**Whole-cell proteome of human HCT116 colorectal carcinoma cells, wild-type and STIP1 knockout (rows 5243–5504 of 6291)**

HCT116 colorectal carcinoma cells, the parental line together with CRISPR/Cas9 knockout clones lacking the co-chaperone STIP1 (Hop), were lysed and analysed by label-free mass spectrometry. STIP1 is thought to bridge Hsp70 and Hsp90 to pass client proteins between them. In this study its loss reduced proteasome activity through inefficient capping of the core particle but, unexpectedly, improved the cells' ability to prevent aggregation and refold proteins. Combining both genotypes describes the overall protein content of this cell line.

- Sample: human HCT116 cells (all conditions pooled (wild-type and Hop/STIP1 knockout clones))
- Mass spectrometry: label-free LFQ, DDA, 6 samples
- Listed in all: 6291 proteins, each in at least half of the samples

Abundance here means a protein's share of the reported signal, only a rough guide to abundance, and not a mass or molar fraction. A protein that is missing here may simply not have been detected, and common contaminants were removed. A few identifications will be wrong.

5243. HPSE, Heparanase [3.6 ppm]
5244. TMEM38B, Trimeric intracellular cation channel type B [3.6 ppm]
5245. UBE2Q1, Ubiquitin-conjugating enzyme E2 Q1 [3.6 ppm, detected in 5 of 6]
5246. RILPL1, RILP-like protein 1 [3.6 ppm]
5247. POLR3G, DNA-directed RNA polymerase III subunit RPC7 [3.6 ppm]
5248. PARP12, Protein mono-ADP-ribosyltransferase PARP12 [3.6 ppm]
5249. ABHD5, 1-acylglycerol-3-phosphate O-acyltransferase ABHD5 [3.6 ppm, detected in 5 of 6]
5250. TAF1C, TATA box-binding protein-associated factor RNA polymerase I subunit C [3.6 ppm]
5251. ISCA1, Iron-sulfur cluster assembly 1 homolog, mitochondrial [3.6 ppm, detected in 5 of 6]
5252. MED13, Mediator of RNA polymerase II transcription subunit 13 [3.6 ppm]
5253. CTC1, CST complex subunit CTC1 [3.6 ppm]
5254. SLC12A7, Solute carrier family 12 member 7 [3.6 ppm]
5255. PITPNM1, Membrane-associated phosphatidylinositol transfer protein 1 [3.6 ppm]
5256. TTC33, Tetratricopeptide repeat protein 33 [3.6 ppm]
5257. WIPF3, WAS/WASL-interacting protein family member 3 [3.6 ppm]
5258. CNOT6L/CNOT6, CCR4-NOT transcription complex subunit 6-like [3.6 ppm]
5259. FYTTD1, UAP56-interacting factor [3.5 ppm]
5260. AHR, Aryl hydrocarbon receptor [3.5 ppm]
5261. C15orf40, UPF0235 protein C15orf40 [3.5 ppm]
5262. ACD, Adrenocortical dysplasia protein homolog [3.5 ppm]
5263. TMEM222, Transmembrane protein 222 [3.5 ppm]
5264. SPAG1, Sperm-associated antigen 1 [3.5 ppm]
5265. PRR11, Proline-rich protein 11 [3.5 ppm]
5266. USP22, Ubiquitin carboxyl-terminal hydrolase 22 [3.5 ppm]
5267. ZFX/ZFY, Zinc finger X-chromosomal protein [3.5 ppm]
5268. CRELD1, Protein disulfide isomerase CRELD1 [3.5 ppm]
5269. DTL, Denticleless protein homolog [3.5 ppm, detected in 4 of 6]
5270. SMARCD1, SWI/SNF-related matrix-associated actin-dependent regulator of chromatin subfamily D member 1 [3.5 ppm]
5271. PCNT, Pericentrin [3.5 ppm, detected in 5 of 6]
5272. NTAQ1, Protein N-terminal glutamine amidohydrolase [3.5 ppm]
5273. APTX, Aprataxin [3.5 ppm]
5274. TOR1A, Torsin-1A [3.5 ppm, detected in 5 of 6]
5275. OSBPL5, Oxysterol-binding protein-related protein 5 [3.5 ppm]
5276. RUSC1, AP-4 complex accessory subunit RUSC1 [3.5 ppm]
5277. GHDC, GH3 domain-containing protein [3.5 ppm]
5278. ARMC8, Armadillo repeat-containing protein 8 [3.5 ppm]
5279. ZFAND2B, AN1-type zinc finger protein 2B [3.5 ppm]
5280. ING3, Inhibitor of growth protein 3 [3.5 ppm]
5281. STX2, Syntaxin-2 [3.5 ppm]
5282. MOSPD1, Motile sperm domain-containing protein 1 [3.5 ppm]
5283. IVNS1ABP, Influenza virus NS1A-binding protein [3.5 ppm]
5284. TNRC18, Trinucleotide repeat-containing gene 18 protein [3.5 ppm]
5285. ANGEL2, Protein angel homolog 2 [3.5 ppm]
5286. GATAD1, GATA zinc finger domain-containing protein 1 [3.5 ppm]
5287. EBAG9, Receptor-binding cancer antigen expressed on SiSo cells [3.5 ppm]
5288. ATAT1, Alpha-tubulin N-acetyltransferase 1 [3.4 ppm]
5289. PFKFB2, 6-phosphofructo-2-kinase/fructose-2,6-bisphosphatase 2 [3.4 ppm]
5290. CLCC1, Chloride channel CLIC-like protein 1 [3.4 ppm]
5291. HSPB8, Heat shock protein beta-8 [3.4 ppm]
5292. C17orf75, Protein Njmu-R1 [3.4 ppm, detected in 4 of 6]
5293. RASAL2, Ras GTPase-activating protein nGAP [3.4 ppm]
5294. DDHD2, Triacylglycerol hydrolase DDHD2 [3.4 ppm]
5295. ERCC4, DNA repair endonuclease XPF [3.4 ppm]
5296. PHF12, PHD finger protein 12 [3.4 ppm]
5297. ZNF131, Zinc finger protein 131 [3.4 ppm]
5298. NEDD4, E3 ubiquitin-protein ligase NEDD4 [3.4 ppm]
5299. MCRS1, Microspherule protein 1 [3.4 ppm, detected in 5 of 6]
5300. LENG1, Leukocyte receptor cluster member 1 [3.4 ppm]
5301. RBMS1, RNA-binding motif, single-stranded-interacting protein 1 [3.4 ppm]
5302. SUPT20H, Transcription factor SPT20 homolog [3.4 ppm]
5303. TDRD7, Tudor domain-containing protein 7 [3.4 ppm]
5304. TMEM192, Transmembrane protein 192 [3.4 ppm]
5305. STAT2, Signal transducer and activator of transcription 2 [3.4 ppm]
5306. FARS2, Phenylalanine--tRNA ligase, mitochondrial [3.4 ppm]
5307. UCKL1, Uridine-cytidine kinase-like 1 [3.4 ppm]
5308. BSPRY, B box and SPRY domain-containing protein [3.4 ppm]
5309. PDLIM3, PDZ and LIM domain protein 3 [3.4 ppm]
5310. MAN2B2, Epididymis-specific alpha-mannosidase [3.4 ppm]
5311. COQ7, NADPH-dependent 3-demethoxyubiquinone 3-hydroxylase, mitochondrial [3.4 ppm]
5312. CTBS, Di-N-acetylchitobiase [3.4 ppm, detected in 5 of 6]
5313. CDT1, DNA replication factor Cdt1 [3.4 ppm]
5314. PWWP3A, PWWP domain-containing DNA repair factor 3A [3.4 ppm]
5315. FLVCR1, Choline/ethanolamine transporter FLVCR1 [3.4 ppm]
5316. TMEM65, Transmembrane protein 65 [3.4 ppm]
5317. RAB23, Ras-related protein Rab-23 [3.4 ppm]
5318. ICMT, Protein-S-isoprenylcysteine O-methyltransferase [3.4 ppm]
5319. NCOA7, Nuclear receptor coactivator 7 [3.3 ppm]
5320. MAP3K20, Mitogen-activated protein kinase kinase kinase 20 [3.3 ppm]
5321. NFKBIA, NF-kappa-B inhibitor alpha [3.3 ppm]
5322. KIAA0319L, Dyslexia-associated protein KIAA0319-like protein [3.3 ppm]
5323. FCHO2, F-BAR domain only protein 2 [3.3 ppm]
5324. TOM1L2, TOM1-like protein 2 [3.3 ppm]
5325. FOXP4, Forkhead box protein P4 [3.3 ppm]
5326. CENPE, Centromere-associated protein E [3.3 ppm, detected in 3 of 6]
5327. YEATS2, YEATS domain-containing protein 2 [3.3 ppm]
5328. RNF141, RING finger protein 141 [3.3 ppm]
5329. TRNAU1AP, tRNA selenocysteine 1-associated protein 1 [3.3 ppm]
5330. RWDD4, RWD domain-containing protein 4 [3.3 ppm]
5331. WWP2, NEDD4-like E3 ubiquitin-protein ligase WWP2 [3.3 ppm]
5332. KDF1, Keratinocyte differentiation factor 1 [3.3 ppm]
5333. BRPF3, Bromodomain and PHD finger-containing protein 3 [3.3 ppm]
5334. TRIM3, Tripartite motif-containing protein 3 [3.3 ppm]
5335. KXD1, KxDL motif-containing protein 1 [3.3 ppm]
5336. PHKA1, Phosphorylase b kinase regulatory subunit alpha, skeletal muscle isoform [3.3 ppm]
5337. FOXO3, Forkhead box protein O3 [3.3 ppm]
5338. INPP5K, Inositol polyphosphate 5-phosphatase K [3.3 ppm]
5339. PEX1, Peroxisomal ATPase PEX1 [3.3 ppm, detected in 5 of 6]
5340. KRT7, Keratin, type II cytoskeletal 7 [3.3 ppm, detected in 3 of 6]
5341. RNF113A, E3 ubiquitin-protein ligase RNF113A [3.3 ppm, detected in 4 of 6]
5342. CBX2, Chromobox protein homolog 2 [3.3 ppm]
5343. NSD1, Histone-lysine N-methyltransferase, H3 lysine-36 specific [3.3 ppm]
5344. ORC6, Origin recognition complex subunit 6 [3.3 ppm]
5345. ZNF184, Zinc finger protein 184 [3.3 ppm]
5346. MRPS10, Small ribosomal subunit protein uS10m [3.2 ppm]
5347. RABL3, Rab-like protein 3 [3.2 ppm]
5348. TAF9B, Transcription initiation factor TFIID subunit 9B [3.2 ppm, detected in 5 of 6]
5349. ADGRG6, Adhesion G-protein coupled receptor G6 [3.2 ppm]
5350. TMT1A, Thiol S-methyltransferase TMT1A [3.2 ppm]
5351. SMG7, Nonsense-mediated mRNA decay factor SMG7 [3.2 ppm]
5352. ANKRD52, Serine/threonine-protein phosphatase 6 regulatory ankyrin repeat subunit C [3.2 ppm]
5353. DUS2, tRNA-dihydrouridine(20) synthase [NAD(P)+]-like [3.2 ppm]
5354. MED17, Mediator of RNA polymerase II transcription subunit 17 [3.2 ppm]
5355. PASK, PAS domain-containing serine/threonine-protein kinase [3.2 ppm]
5356. CHID1, Chitinase domain-containing protein 1 [3.2 ppm]
5357. EML1, Echinoderm microtubule-associated protein-like 1 [3.2 ppm]
5358. LAMTOR2, Ragulator complex protein LAMTOR2 [3.2 ppm]
5359. S100A3, Protein S100-A3 [3.2 ppm]
5360. BLOC1S3, Biogenesis of lysosome-related organelles complex 1 subunit 3 [3.2 ppm]
5361. MAD2L1BP, MAD2L1-binding protein [3.2 ppm]
5362. RAD51AP1, RAD51-associated protein 1 [3.2 ppm, detected in 4 of 6]
5363. HOMER1, Homer protein homolog 1 [3.2 ppm]
5364. NCOA2, Nuclear receptor coactivator 2 [3.2 ppm]
5365. MED11, Mediator of RNA polymerase II transcription subunit 11 [3.2 ppm, detected in 5 of 6]
5366. SLC7A6OS, Probable RNA polymerase II nuclear localization protein SLC7A6OS [3.2 ppm, detected in 5 of 6]
5367. LIAS, Lipoyl synthase, mitochondrial [3.2 ppm]
5368. SNX30, Sorting nexin-30 [3.1 ppm]
5369. B4GALT5, Beta-1,4-galactosyltransferase 5 [3.1 ppm]
5370. ITM2C, Integral membrane protein 2C [3.1 ppm]
5371. PFKFB3, 6-phosphofructo-2-kinase/fructose-2,6-bisphosphatase 3 [3.1 ppm, detected in 5 of 6]
5372. SLFN5, Schlafen family member 5 [3.1 ppm, detected in 5 of 6]
5373. NSMCE2, E3 SUMO-protein ligase NSE2 [3.1 ppm]
5374. RARS2, Probable arginine--tRNA ligase, mitochondrial [3.1 ppm]
5375. WWTR1, WW domain-containing transcription regulator protein 1 [3.1 ppm]
5376. ERCC5, DNA excision repair protein ERCC-5 [3.1 ppm]
5377. TTPAL, Alpha-tocopherol transfer protein-like [3.1 ppm, detected in 5 of 6]
5378. AP1AR, AP-1 complex-associated regulatory protein [3.1 ppm]
5379. CAP2, Adenylyl cyclase-associated protein 2 [3.1 ppm]
5380. TESC, Calcineurin B homologous protein 3 [3.1 ppm, detected in 5 of 6]
5381. BORCS7, BLOC-1-related complex subunit 7 [3.1 ppm, detected in 5 of 6]
5382. MOCOS, Molybdenum cofactor sulfurase [3.1 ppm]
5383. PRR14L, Protein PRR14L [3.1 ppm]
5384. MON1B, Vacuolar fusion protein MON1 homolog B [3.1 ppm]
5385. MYD88, Myeloid differentiation primary response protein MyD88 [3.1 ppm]
5386. MAPK8, Mitogen-activated protein kinase 8 [3.1 ppm]
5387. IFT46, Intraflagellar transport protein 46 homolog [3.1 ppm]
5388. ZBTB14, Zinc finger and BTB domain-containing protein 14 [3.1 ppm]
5389. CHMP4A, Charged multivesicular body protein 4a [3.1 ppm]
5390. TMA7/TMA7B, Translation machinery-associated protein 7 [3.1 ppm]
5391. IKBKB, Inhibitor of nuclear factor kappa-B kinase subunit beta [3.1 ppm]
5392. CDCA7, Cell division cycle-associated protein 7 [3.1 ppm]
5393. AXL, Tyrosine-protein kinase receptor UFO [3.1 ppm]
5394. SHARPIN, Sharpin [3.1 ppm]
5395. ARB2A, Cotranscriptional regulator ARB2A [3 ppm]
5396. MOSPD2, Motile sperm domain-containing protein 2 [3 ppm]
5397. JAGN1, Protein jagunal homolog 1 [3 ppm]
5398. DCTN5, Dynactin subunit 5 [3 ppm]
5399. CIR1, Corepressor interacting with RBPJ 1 [3 ppm, detected in 5 of 6]
5400. pk, Protein kinase [3 ppm]
5401. RCOR3, REST corepressor 3 [3 ppm]
5402. SCAMP4, Secretory carrier-associated membrane protein 4 [3 ppm, detected in 3 of 6]
5403. RTN4RL2, Reticulon-4 receptor-like 2 [3 ppm, detected in 5 of 6]
5404. TPRN, Taperin [3 ppm]
5405. VPS26B, Vacuolar protein sorting-associated protein 26B [3 ppm]
5406. RBL1, Retinoblastoma-like protein 1 [3 ppm]
5407. STAT6, Signal transducer and activator of transcription 6 [3 ppm]
5408. UQCC3, Ubiquinol-cytochrome-c reductase complex assembly factor 3 [3 ppm]
5409. ATP11A, Phospholipid-transporting ATPase IH [3 ppm]
5410. RGPD8, RANBP2-like and GRIP domain-containing protein 8 [3 ppm]
5411. KIAA1143, Uncharacterized protein KIAA1143 [3 ppm]
5412. DCP1B, mRNA-decapping enzyme 1B [3 ppm]
5413. LARP1B, La-related protein 1B [3 ppm]
5414. SLC25A29, Mitochondrial basic amino acids transporter [3 ppm, detected in 4 of 6]
5415. CRTC1, CREB-regulated transcription coactivator 1 [3 ppm]
5416. NOPCHAP1, NOP protein chaperone 1 [3 ppm, detected in 5 of 6]
5417. CBX6, Chromobox protein homolog 6 [3 ppm]
5418. DHX35, Probable ATP-dependent RNA helicase DHX35 [3 ppm]
5419. RELB, Transcription factor RelB [3 ppm]
5420. NLRX1, NLR family member X1 [3 ppm]
5421. PMF1, Polyamine-modulated factor 1 [3 ppm]
5422. ARHGAP27, Rho GTPase-activating protein 27 [3 ppm]
5423. DENND10/DENND10P1, DENN domain-containing protein 10 [3 ppm]
5424. MRM2, rRNA methyltransferase 2, mitochondrial [3 ppm, detected in 5 of 6]
5425. GLRX2, Glutaredoxin-2, mitochondrial [2.9 ppm, detected in 5 of 6]
5426. SYBU, Syntabulin [2.9 ppm]
5427. KANSL3, KAT8 regulatory NSL complex subunit 3 [2.9 ppm]
5428. PHKA2, Phosphorylase b kinase regulatory subunit alpha, liver isoform [2.9 ppm]
5429. CAMK4, Calcium/calmodulin-dependent protein kinase type IV [2.9 ppm]
5430. CDC42EP1, Cdc42 effector protein 1 [2.9 ppm]
5431. COX11, Cytochrome c oxidase assembly protein COX11, mitochondrial [2.9 ppm]
5432. RAB5IF, GEL complex subunit OPTI [2.9 ppm]
5433. VAMP4, Vesicle-associated membrane protein 4 [2.9 ppm]
5434. CABIN1, Calcineurin-binding protein cabin-1 [2.9 ppm]
5435. PAM, Peptidyl-glycine alpha-amidating monooxygenase [2.9 ppm]
5436. PGGT1B, Geranylgeranyl transferase type-1 subunit beta [2.9 ppm]
5437. ANKRD10, Ankyrin repeat domain-containing protein 10 [2.9 ppm, detected in 4 of 6]
5438. SLC19A1, Reduced folate transporter [2.9 ppm]
5439. OSGEP, tRNA N6-adenosine threonylcarbamoyltransferase [2.9 ppm]
5440. TRAPPC11, Trafficking protein particle complex subunit 11 [2.9 ppm, detected in 5 of 6]
5441. TRMT10A, tRNA methyltransferase 10 homolog A [2.9 ppm]
5442. PRR14, Proline-rich protein 14 [2.9 ppm]
5443. NOTCH3, Neurogenic locus notch homolog protein 3 [2.9 ppm, detected in 5 of 6]
5444. ALG9, Alpha-1,2-mannosyltransferase ALG9 [2.9 ppm]
5445. HMG20A, High mobility group protein 20A [2.9 ppm, detected in 3 of 6]
5446. SPATA33, Spermatogenesis-associated protein 33 [2.9 ppm]
5447. PCSK9, Proprotein convertase subtilisin/kexin type 9 [2.9 ppm]
5448. PSEN1/PSEN2, Presenilin-1 [2.9 ppm]
5449. SKIC2, Superkiller complex protein 2 [2.9 ppm]
5450. PIP5K1A, Phosphatidylinositol 4-phosphate 5-kinase type-1 alpha [2.9 ppm, detected in 5 of 6]
5451. JADE3, Protein Jade-3 [2.9 ppm]
5452. UBAP1, Ubiquitin-associated protein 1 [2.9 ppm]
5453. ULBP2/RAET1L/RAET1G, UL16-binding protein 2 [2.9 ppm, detected in 4 of 6]
5454. ELF2, ETS-related transcription factor Elf-2 [2.9 ppm]
5455. ARMC9, LisH domain-containing protein ARMC9 [2.9 ppm, detected in 5 of 6]
5456. MTHFSD, Methenyltetrahydrofolate synthase domain-containing protein [2.9 ppm]
5457. RAB43, Ras-related protein Rab-43 [2.9 ppm, detected in 5 of 6]
5458. PLPP1, Phospholipid phosphatase 1 [2.9 ppm]
5459. RNF14, E3 ubiquitin-protein ligase RNF14 [2.9 ppm, detected in 5 of 6]
5460. IFT25, Intraflagellar transport protein 25 homolog [2.9 ppm]
5461. ALAD, Delta-aminolevulinic acid dehydratase [2.9 ppm]
5462. PRXL2C, Peroxiredoxin-like 2C [2.9 ppm]
5463. SLC5A3, Sodium/myo-inositol cotransporter [2.9 ppm, detected in 4 of 6]
5464. LAGE3, EKC/KEOPS complex subunit LAGE3 [2.9 ppm, detected in 3 of 6]
5465. NRDE2, Nuclear exosome regulator NRDE2 [2.9 ppm]
5466. OPTN, Optineurin [2.9 ppm, detected in 5 of 6]
5467. CCNL1, Cyclin-L1 [2.9 ppm]
5468. C6orf89, Bombesin receptor-activated protein C6orf89 [2.9 ppm]
5469. ZFAND3, AN1-type zinc finger protein 3 [2.9 ppm]
5470. FAM234A, Protein FAM234A [2.9 ppm, detected in 5 of 6]
5471. PIK3CB, Phosphatidylinositol 4,5-bisphosphate 3-kinase catalytic subunit beta isoform [2.9 ppm]
5472. PLEK2, Pleckstrin-2 [2.8 ppm]
5473. ARPIN, Arpin [2.8 ppm]
5474. GRPEL2, GrpE protein homolog 2, mitochondrial [2.8 ppm, detected in 5 of 6]
5475. MMS22L, Protein MMS22-like [2.8 ppm, detected in 5 of 6]
5476. RHBDD1, Rhomboid domain containing 1 [2.8 ppm]
5477. EEF2K, Eukaryotic elongation factor 2 kinase [2.8 ppm]
5478. GNG7, Guanine nucleotide-binding protein G(I)/G(S)/G(O) subunit gamma-7 [2.8 ppm]
5479. TRUB2, Pseudouridylate synthase TRUB2, mitochondrial [2.8 ppm]
5480. CCP110, Centriolar coiled-coil protein of 110 kDa [2.8 ppm]
5481. ANGEL1, Protein angel homolog 1 [2.8 ppm]
5482. ARHGAP26, Rho GTPase-activating protein 26 [2.8 ppm]
5483. BRIP1, Fanconi anemia group J protein [2.8 ppm]
5484. VPS41, Vacuolar protein sorting-associated protein 41 homolog [2.8 ppm]
5485. PPM1D, Protein phosphatase 1D [2.8 ppm]
5486. ANO6, Anoctamin-6 [2.8 ppm]
5487. INTS15, Integrator complex subunit 15 [2.8 ppm]
5488. RP2, Protein XRP2 [2.8 ppm, detected in 5 of 6]
5489. PEAK1, Inactive tyrosine-protein kinase PEAK1 [2.8 ppm]
5490. ZNHIT2, Zinc finger HIT domain-containing protein 2 [2.8 ppm]
5491. ZMIZ1, Zinc finger MIZ domain-containing protein 1 [2.8 ppm]
5492. PRKAG1, 5'-AMP-activated protein kinase subunit gamma-1 [2.8 ppm, detected in 5 of 6]
5493. FAM89A, Protein FAM89A [2.8 ppm]
5494. SPDL1, Protein Spindly [2.8 ppm]
5495. HSP90AA5P, Putative heat shock protein HSP 90-alpha A5 [2.8 ppm, detected in 4 of 6]
5496. SYNJ1, Synaptojanin-1 [2.8 ppm, detected in 5 of 6]
5497. HDAC3, Histone deacetylase 3 [2.8 ppm]
5498. PEX13, Peroxisomal membrane protein PEX13 [2.8 ppm, detected in 5 of 6]
5499. STMN3, Stathmin-3 [2.8 ppm]
5500. SMYD2, N-lysine methyltransferase SMYD2 [2.8 ppm]
5501. DNAJC21, DnaJ homolog subfamily C member 21 [2.8 ppm, detected in 5 of 6]
5502. SSH2, Protein phosphatase Slingshot homolog 2 [2.8 ppm]
5503. CEP97, Centrosomal protein of 97 kDa [2.8 ppm]
5504. SLC39A10, Zinc transporter ZIP10 [2.8 ppm]